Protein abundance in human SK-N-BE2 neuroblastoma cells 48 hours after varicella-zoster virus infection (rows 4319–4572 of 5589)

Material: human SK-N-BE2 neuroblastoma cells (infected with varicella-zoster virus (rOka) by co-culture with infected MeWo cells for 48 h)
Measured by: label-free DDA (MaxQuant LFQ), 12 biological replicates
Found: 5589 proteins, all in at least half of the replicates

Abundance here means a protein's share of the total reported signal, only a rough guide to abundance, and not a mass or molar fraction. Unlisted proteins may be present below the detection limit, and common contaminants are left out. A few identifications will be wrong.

4319. ERLEC1 [Q96DZ1] | 11 ppm
4320. RLF [Q13129] | 11 ppm
4321. GLB1 [P16278] | 11 ppm
4322. ANAPC4 [Q9UJX5] | 11 ppm
4323. QRICH1 [Q2TAL8] | 11 ppm
4324. BOD1 [Q96IK1] | 11 ppm
4325. MAU2 [Q9Y6X3] | 11 ppm
4326. USP19 [O94966] | 11 ppm
4327. MB21D2 [Q8IYB1] | 11 ppm
4328. SPG7 [Q9UQ90] | 11 ppm
4329. DUS2 [Q9NX74] | 11 ppm
4330. MAPKAPK2 [P49137] | 11 ppm
4331. NAGA [P17050] | 11 ppm
4332. PNISR [Q8TF01] | 11 ppm
4333. DNAAF10 [Q96MX6] | 11 ppm
4334. GNG4 [P50150] | 11 ppm
4335. RAB23 [Q9ULC3] | 11 ppm
4336. MEX3B [Q6ZN04] | 11 ppm
4337. SMAP1 [Q8IYB5] | 11 ppm
4338. DDB2 [Q92466] | 11 ppm
4339. METTL14 [Q9HCE5] | 11 ppm
4340. CHMP4A [Q9BY43] | 11 ppm
4341. PRPF39 [Q86UA1] | 11 ppm
4342. MIPEP [Q99797] | 11 ppm
4343. NECTIN1 [Q15223] | 11 ppm
4344. PHLDB1 [Q86UU1] | 11 ppm
4345. HMGN3 [Q15651] | 11 ppm
4346. SGTB [Q96EQ0] | 11 ppm
4347. XPR1 [Q9UBH6] | 11 ppm
4348. AGPAT1 [Q99943] | 11 ppm
4349. GUCY1B1 [Q02153] | 11 ppm
4350. ARL6IP4 [Q66PJ3] | 11 ppm
4351. MCRS1 [Q96EZ8] | 11 ppm
4352. PRUNE2 [Q8WUY3] | 11 ppm
4353. TBCEL [Q5QJ74] | 11 ppm
4354. KYAT1 [Q16773] | 11 ppm
4355. PLBD2 [Q8NHP8] | 11 ppm
4356. UNC5C [O95185] | 11 ppm
4357. CRYBG3 [Q68DQ2] | 11 ppm
4358. SLC39A6 [Q13433] | 11 ppm
4359. KDM5C [P41229] | 11 ppm
4360. DNMBP [Q6XZF7] | 11 ppm
4361. GSTA4 [O15217] | 11 ppm
4362. TRIM47 [Q96LD4] | 10 ppm
4363. JUN [P05412] | 10 ppm
4364. PHF10 [Q8WUB8] | 10 ppm
4365. RAMAC [Q9BTL3] | 10 ppm
4366. ZNF143 [P52747] | 10 ppm
4367. ITPK1 [Q13572] | 10 ppm
4368. COMMD4 [Q9H0A8] | 10 ppm
4369. THAP12 [O43422] | 10 ppm
4370. RAD1 [O60671] | 10 ppm
4371. TIGAR [Q9NQ88] | 10 ppm
4372. KIF1B [O60333] | 10 ppm
4373. XPO4 [Q9C0E2] | 10 ppm
4374. SLC35F6 [Q8N357] | 10 ppm
4375. GPSM2 [P81274] | 10 ppm
4376. VPS8 [Q8N3P4] | 10 ppm
4377. WIPI2 [Q9Y4P8] | 10 ppm
4378. SYF2 [O95926] | 10 ppm
4379. RPL26L1 [Q9UNX3] | 10 ppm
4380. CYP20A1 [Q6UW02] | 10 ppm
4381. RGS10 [O43665] | 10 ppm
4382. POGK [Q9P215] | 10 ppm
4383. MCC [P23508] | 10 ppm
4384. GRAMD1A [Q96CP6] | 10 ppm
4385. MAP6 [Q96JE9] | 10 ppm
4386. ELOVL1 [Q9BW60] | 10 ppm
4387. HS2ST1 [Q7LGA3] | 10 ppm
4388. SCRN3 [Q0VDG4] | 10 ppm
4389. ZNF362 [Q5T0B9] | 10 ppm
4390. OTULIN [Q96BN8] | 10 ppm
4391. ATP11C [Q8NB49] | 10 ppm
4392. KIF13B [Q9NQT8] | 10 ppm
4393. SLC29A1 [Q99808] | 10 ppm
4394. EXOC6 [Q8TAG9] | 10 ppm
4395. PIK3R1 [P27986] | 10 ppm
4396. RWDD1 [Q9H446] | 10 ppm
4397. CPT1A [P50416] | 10 ppm
4398. TAF6L [Q9Y6J9] | 10 ppm
4399. AGA [P20933] | 10 ppm
4400. DGCR8 [Q8WYQ5] | 10 ppm
4401. NUDT4 [Q9NZJ9] | 10 ppm
4402. SPARC [P09486] | 10 ppm
4403. ATP6V0A2 [Q9Y487] | 10 ppm
4404. NDUFA3 [O95167] | 10 ppm
4405. POLR3E [Q9NVU0] | 10 ppm
4406. FBXO7 [Q9Y3I1] | 10 ppm
4407. MKLN1 [Q9UL63] | 10 ppm
4408. AMDHD2 [Q9Y303] | 10 ppm
4409. GTF2H2C/GTF2H2 [Q6P1K8] | 10 ppm
4410. CCNT2 [O60583] | 10 ppm
4411. BCAR1 [P56945] | 10 ppm
4412. GGT7 [Q9UJ14] | 10 ppm
4413. CALCOCO2 [Q13137] | 10 ppm
4414. LUZP1 [Q86V48] | 10 ppm
4415. PHKB [Q93100] | 9.9 ppm
4416. TBC1D9B [Q66K14] | 9.9 ppm
4417. IREB2 [P48200] | 9.9 ppm
4418. ZBTB21 [Q9ULJ3] | 9.9 ppm
4419. ATP9A [O75110] | 9.9 ppm
4420. HDAC6 [Q9UBN7] | 9.9 ppm
4421. NCOR2 [Q9Y618] | 9.9 ppm
4422. CUEDC2 [Q9H467] | 9.8 ppm
4423. XPC [Q01831] | 9.8 ppm
4424. HMCES [Q96FZ2] | 9.8 ppm
4425. NAGLU [P54802] | 9.8 ppm
4426. S100A10 [P60903] | 9.8 ppm
4427. MED4 [Q9NPJ6] | 9.8 ppm
4428. DCTD [P32321] | 9.8 ppm
4429. PACC1 [Q9H813] | 9.8 ppm
4430. DNAAF2 [Q9NVR5] | 9.8 ppm
4431. VPS39 [Q96JC1] | 9.8 ppm
4432. RXRB [P28702] | 9.8 ppm
4433. NXT1 [Q9UKK6] | 9.8 ppm
4434. RSRC1 [Q96IZ7] | 9.8 ppm
4435. RERE [Q9P2R6] | 9.8 ppm
4436. PRDM2 [Q13029] | 9.7 ppm
4437. TPRKB [Q9Y3C4] | 9.7 ppm
4438. THG1L [Q9NWX6] | 9.7 ppm
4439. FOXJ3 [Q9UPW0] | 9.7 ppm
4440. DOCK10 [Q96BY6] | 9.7 ppm
4441. SPR [P35270] | 9.7 ppm
4442. RELCH [Q9P260] | 9.7 ppm
4443. VPS72 [Q15906] | 9.7 ppm
4444. PSMC3IP [Q9P2W1] | 9.7 ppm
4445. CHMP1B [Q7LBR1] | 9.7 ppm
4446. JMY [Q8N9B5] | 9.7 ppm
4447. SZRD1 [Q7Z422] | 9.7 ppm
4448. CREBBP [Q92793] | 9.7 ppm
4449. ETFDH [Q16134] | 9.7 ppm
4450. WRAP53 [Q9BUR4] | 9.6 ppm
4451. ZCCHC3 [Q9NUD5] | 9.6 ppm
4452. FLVCR1 [Q9Y5Y0] | 9.6 ppm
4453. ISCU [Q9H1K1] | 9.6 ppm
4454. MAP2K4 [P45985] | 9.6 ppm
4455. CLCN7 [P51798] | 9.6 ppm
4456. SDHD [O14521] | 9.6 ppm
4457. KANSL2 [Q9H9L4] | 9.6 ppm
4458. RMND5A [Q9H871] | 9.6 ppm
4459. DDHD2 [O94830] | 9.6 ppm
4460. C5orf22 [Q49AR2] | 9.6 ppm
4461. LRRC8C [Q8TDW0] | 9.6 ppm
4462. ABHD17B [Q5VST6] | 9.5 ppm
4463. FASTKD1 [Q53R41] | 9.5 ppm
4464. RP9 [Q8TA86] | 9.5 ppm
4465. PIGU [Q9H490] | 9.5 ppm
4466. ING4 [Q9UNL4] | 9.5 ppm
4467. ATF2 [P15336] | 9.5 ppm
4468. HEXA [P06865] | 9.5 ppm
4469. ZNF787 [Q6DD87] | 9.5 ppm
4470. MYO18A [Q92614] | 9.5 ppm
4471. SCAPER [Q9BY12] | 9.5 ppm
4472. CNST [Q6PJW8] | 9.5 ppm
4473. TRAF2 [Q12933] | 9.4 ppm
4474. SLC5A6 [Q9Y289] | 9.4 ppm
4475. PCBP3 [P57721] | 9.4 ppm
4476. CD46 [P15529] | 9.4 ppm
4477. KAT6A [Q92794] | 9.4 ppm
4478. NDUFAF6 [Q330K2] | 9.4 ppm
4479. CDK13 [Q14004] | 9.4 ppm
4480. PITHD1 [Q9GZP4] | 9.4 ppm
4481. PALM [O75781] | 9.4 ppm
4482. TBC1D24 [Q9ULP9] | 9.4 ppm
4483. OXLD1 [Q5BKU9] | 9.4 ppm
4484. RAPGEF6 [Q8TEU7] | 9.4 ppm
4485. STRN4 [Q9NRL3] | 9.3 ppm
4486. EYA3 [Q99504] | 9.3 ppm
4487. STX4 [Q12846] | 9.3 ppm
4488. PIAS1 [O75925] | 9.3 ppm
4489. GON4L [Q3T8J9] | 9.3 ppm
4490. CDK5RAP2 [Q96SN8] | 9.3 ppm
4491. ZNF330 [Q9Y3S2] | 9.3 ppm
4492. PCOLCE [Q15113] | 9.3 ppm
4493. ZNG1B/ZNG1A/ZNG1E/… [Q8IUF1] | 9.3 ppm
4494. ARL8B [Q9NVJ2] | 9.3 ppm
4495. ARAP3 [Q8WWN8] | 9.3 ppm
4496. TLE5 [Q08117] | 9.3 ppm
4497. TRAPPC8 [Q9Y2L5] | 9.2 ppm
4498. STX8 [Q9UNK0] | 9.2 ppm
4499. TUT4 [Q5TAX3] | 9.2 ppm
4500. ZCRB1 [Q8TBF4] | 9.2 ppm
4501. HOXC9 [P31274] | 9.2 ppm
4502. NF2 [P35240] | 9.2 ppm
4503. PCNT [O95613] | 9.2 ppm
4504. HJURP [Q8NCD3] | 9.2 ppm
4505. CENPVL1/CENPVL3 [A0A0U1RR11] | 9.2 ppm
4506. STAT5B/STAT5A [P51692] | 9.1 ppm
4507. DMXL2 [Q8TDJ6] | 9.1 ppm
4508. NSMCE3 [Q96MG7] | 9.1 ppm
4509. PYGL [P06737] | 9.1 ppm
4510. SASS6 [Q6UVJ0] | 9.1 ppm
4511. ISOC2 [Q96AB3] | 9.1 ppm
4512. HIP1 [O00291] | 9.1 ppm
4513. HDAC3 [O15379] | 9.1 ppm
4514. LPCAT3 [Q6P1A2] | 9.1 ppm
4515. GLA [P06280] | 9.1 ppm
4516. FHIP2A [Q5W0V3] | 9.1 ppm
4517. ZYG11B [Q9C0D3] | 9.1 ppm
4518. MEAF6 [Q9HAF1] | 9.1 ppm
4519. BUB1 [O43683] | 9 ppm
4520. MSL1 [Q68DK7] | 9 ppm
4521. ABCA3 [Q99758] | 9 ppm
4522. SERPINE2 [P07093] | 9 ppm
4523. RINT1 [Q6NUQ1] | 9 ppm
4524. RTF2 [Q9BY42] | 8.9 ppm
4525. EMC4 [Q5J8M3] | 8.9 ppm
4526. IL13RA2 [Q14627] | 8.9 ppm
4527. TARBP2 [Q15633] | 8.9 ppm
4528. MTSS1 [O43312] | 8.9 ppm
4529. UBXN6 [Q9BZV1] | 8.9 ppm
4530. REEP3 [Q6NUK4] | 8.9 ppm
4531. PEX5 [P50542] | 8.9 ppm
4532. MTIF3 [Q9H2K0] | 8.9 ppm
4533. MED9 [Q9NWA0] | 8.9 ppm
4534. PRMT6 [Q96LA8] | 8.8 ppm
4535. NOL4L [Q96MY1] | 8.8 ppm
4536. MIER1 [Q8N108] | 8.8 ppm
4537. CMC2 [Q9NRP2] | 8.8 ppm
4538. ARL2BP [Q9Y2Y0] | 8.8 ppm
4539. OS9 [Q13438] | 8.8 ppm
4540. SPINDOC [Q9BUA3] | 8.8 ppm
4541. RPS4Y1 [P22090] | 8.8 ppm
4542. CSNK1G2 [P78368] | 8.7 ppm
4543. NEPRO [Q6NW34] | 8.7 ppm
4544. OAS3 [Q9Y6K5] | 8.7 ppm
4545. NRP2 [O60462] | 8.7 ppm
4546. TUT7 [Q5VYS8] | 8.7 ppm
4547. CDC42EP3 [Q9UKI2] | 8.7 ppm
4548. FAM76B [Q5HYJ3] | 8.7 ppm
4549. NCOA6 [Q14686] | 8.7 ppm
4550. BRSK2 [Q8IWQ3] | 8.7 ppm
4551. ADAM9 [Q13443] | 8.7 ppm
4552. CRADD [P78560] | 8.7 ppm
4553. MADD [Q8WXG6] | 8.7 ppm
4554. MTRES1 [Q9P0P8] | 8.7 ppm
4555. MED10 [Q9BTT4] | 8.7 ppm
4556. PIP4K2A [P48426] | 8.7 ppm
4557. TRABD [Q9H4I3] | 8.6 ppm
4558. PHACTR4 [Q8IZ21] | 8.6 ppm
4559. SH3PXD2B [A1X283] | 8.6 ppm
4560. MED6 [O75586] | 8.6 ppm
4561. YJU2B [P13994] | 8.6 ppm
4562. NAF1 [Q96HR8] | 8.6 ppm
4563. SMG7 [Q92540] | 8.6 ppm
4564. ZMAT2 [Q96NC0] | 8.6 ppm
4565. PITPNC1 [Q9UKF7] | 8.6 ppm
4566. DNAJC1 [Q96KC8] | 8.6 ppm
4567. RCCD1 [A6NED2] | 8.6 ppm
4568. ACTR8 [Q9H981] | 8.5 ppm
4569. ZNF48 [Q96MX3] | 8.5 ppm
4570. JAGN1 [Q8N5M9] | 8.5 ppm
4571. RAB30 [Q15771] | 8.5 ppm
4572. TRAPPC12 [Q8WVT3] | 8.5 ppm